**Staphylococcus aureus SAOUHSC_02096 (YtxH domain-containing protein)**

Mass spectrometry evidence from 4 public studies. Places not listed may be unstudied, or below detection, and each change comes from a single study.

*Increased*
  A549 cell infection environment vs TSB medium — ciprofloxacin-resistant Staphylococcus aureus (strain NCTC 8325 background) — 1.6x (n=3)
  3.13 µM I16 vs DMSO, stationary phase — Staphylococcus aureus NCTC 8325 cultures in stationary growth phase — 1.6x (n=3)

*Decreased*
  monensin-resistant mutant 2 vs susceptible parent strain — Staphylococcus aureus USA300 JE2 strains grown in Mueller-Hinton broth — 1.4x (n=2)
  monensin-resistant mutant 4 vs susceptible parent strain — Staphylococcus aureus USA300 JE2 strains grown in Mueller-Hinton broth — 1.8x (n=2)
  TiO2 nanotube surface vs plain 3D-printed titanium surface — Staphylococcus aureus NCTC 8325 bacteria adhered to 3D-printed Ti-6Al-4V ELI surfaces for 8 h — 1.6x (n=3)